== Homo sapiens SYNPO2L (Synaptopodin 2-like protein) ==

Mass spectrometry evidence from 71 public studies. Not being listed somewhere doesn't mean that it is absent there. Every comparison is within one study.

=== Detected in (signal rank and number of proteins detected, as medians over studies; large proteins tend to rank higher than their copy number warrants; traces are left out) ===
left atrial appendage  #130 of 2200 (1 study)
interventricular septum  #220 of 5400 (1 study)
heart  #230 of 4200 (3 studies, 160 to 400)
iPSC-derived cardiomyocytes  #210 of 3300 (5 studies, 80 to 320)
left ventricle  #290 of 5000 (5 studies, 210 to 840)
heart left ventricle  #280 of 3100 (5 studies, 150 to 440)
cardiac organoids  #370 of 5200 (2 studies, 360 to 380)
type 2 skeletal muscle fibers  #260 of 1900 (1 study)
type 1 skeletal muscle fibers  #290 of 1900 (1 study)
right atrial appendage  #430 of 3900 (1 study)
skeletal muscle fibers  #330 of 2200 (7 studies, 180 to 1000)
skeletal muscle  #360 of 2000 (16 studies, middle half 310 to 460)
soleus muscle  #550 of 4700 (2 studies, 320 to 790)
myocardium  #470 of 2800 (1 study)
left atrium  #730 of 5300 (1 study)
right atrium  #730 of 5200 (2 studies, 680 to 780)
cardiac microtissue  #600 of 3300 (1 study)
left ventricle myocardium  #550 of 2700 (2 studies, 98 to 1000)
myotubes  #780 of 2300 (2 studies, 610 to 950)
stem cell-derived cardiomyocyte aggregates  #1200 of 4000 (1 study)
iPSC-derived cardiac cells  #1600 of 6800 (1 study)
hepatic stellate cells  #1600 of 6400 (1 study)
right ventricle myocardium  #1000 of 2600 (1 study)
muscle-tendon tissue  #1200 of 3000 (1 study)
colon goblet cells  #1900 of 6800 (1 study)
head and neck squamous cell carcinoma tumor  #2900 of 9200 (1 study)
colon organoids  #2500 of 6800 (1 study)
mitral valve  #1700 of 3000 (1 study)
myoblasts (Homo sapiens with Zika virus)  #2000 of 3300 (1 study)
iPSC-derived cardioids  #2400 of 4600 (1 study)
myoblasts  #2100 of 3400 (1 study)
U2OS cells  #5700 of 8700 (1 study)

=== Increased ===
human embryonic stem cell-derived skeletal muscle myotubes (GENEA016 line) differentiated in culture | follistatin vs untreated | 1.8-fold (n=3)
human iPSC-derived cardiomyocytes | day 60 vs day 5 of maturation, wild type | 24-fold (n=3)
immortalized human KM155C25 skeletal muscle satellite cells | differentiation day 1 (24 h) vs proliferating myoblasts (day -1) | 2-fold (n=3)
immortalized human KM155C25 skeletal muscle satellite cells | differentiation day 2 (48 h) vs proliferating myoblasts (day -1) | 3.4-fold (n=3)
immortalized human KM155C25 skeletal muscle satellite cells | differentiation day 3 (72 h) vs proliferating myoblasts (day -1) | 4.9-fold (n=3)
immortalized human KM155C25 skeletal muscle satellite cells | differentiation day 4 (96 h) vs proliferating myoblasts (day -1) | 5.9-fold (n=3)
human MO3.13 oligodendroglial cell line | PMA (96 h) vs untreated | quantified only in PMA 96 h (n=3)
human MO3.13 oligodendroglial cell line | PMA vs untreated | quantified only in PMA (n=3)
immortalized human skeletal muscle cells (7304.1 line) in differentiation medium | USP18 knockdown vs control siRNA, both in differentiation medium | 1.8-fold (n=3)
immortalized human skeletal muscle cells (7304.1 line) in differentiation medium vs immortalized human skeletal muscle cells (7304.1 line) in proliferation medium | differentiation medium vs proliferation medium | 4.9-fold (n=3)
primary human myotubes differentiated in culture from skeletal muscle myoblasts in serum-free medium | IGF1 supplementation vs none, day 3 of differentiation | 1.9-fold (n=4)
primary human myotubes differentiated in culture from skeletal muscle myoblasts in serum-free medium | IGF1 supplementation vs none, day 5 of differentiation | 2.5-fold (n=4)
primary human myotubes differentiated in culture from skeletal muscle myoblasts in serum-free medium | IGF1 supplementation vs none, day 9 of differentiation | 2-fold (n=4)
primary human myotubes differentiated in culture from skeletal muscle myoblasts in serum-free medium | IGF1 supplementation vs none, day 10 of differentiation | 2.1-fold (n=4); this study has 2 more such comparisons
human WI-38 fibroblast cells | aging vs control | 3.3-fold

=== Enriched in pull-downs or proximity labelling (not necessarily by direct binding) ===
streptavidin bead pull-downs from lysates of differentiated human KM571 muscle cells | tcDNA TSB-C1 pull-down vs beads alone | 4.4-fold (n=3)

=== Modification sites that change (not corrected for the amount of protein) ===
S374 phosphorylation (Q9H987): left ventricle myocardium of adult humans | advanced heart failure vs non-failing control | 2.2-fold higher (n=8)
S438 phosphorylation (Q9H987): left ventricle myocardium of adult humans | advanced heart failure vs non-failing control | 3.7-fold higher (n=8)
S446 phosphorylation (Q9H987): left ventricle myocardium of adult humans | advanced heart failure vs non-failing control | 3.7-fold higher (n=8)
S891 phosphorylation (Q9H987): left ventricle myocardium of adult humans | advanced heart failure vs non-failing control | 5.3-fold lower (n=8)
S931 phosphorylation (Q9H987): left ventricle myocardium of adult humans | advanced heart failure vs non-failing control | 4-fold higher (n=8)
S945 phosphorylation (Q9H987): left ventricle myocardium of adult humans | advanced heart failure vs non-failing control | 1.9-fold higher (n=8)
T141 phosphorylation (Q9H987): left ventricle myocardium of adult humans | advanced heart failure vs non-failing control | 2.3-fold lower (n=8)
T705 phosphorylation (Q9H987): left ventricle myocardium of adult humans | advanced heart failure vs non-failing control | 2-fold higher (n=8)
T713 phosphorylation (Q9H987): left ventricle myocardium of adult humans | advanced heart failure vs non-failing control | 2.5-fold higher (n=8)
T721 phosphorylation (Q9H987): left ventricle myocardium of adult humans | advanced heart failure vs non-failing control | 1.8-fold higher (n=8)
T892 phosphorylation (Q9H987): left ventricle myocardium of adult humans | advanced heart failure vs non-failing control | 3.7-fold lower (n=8)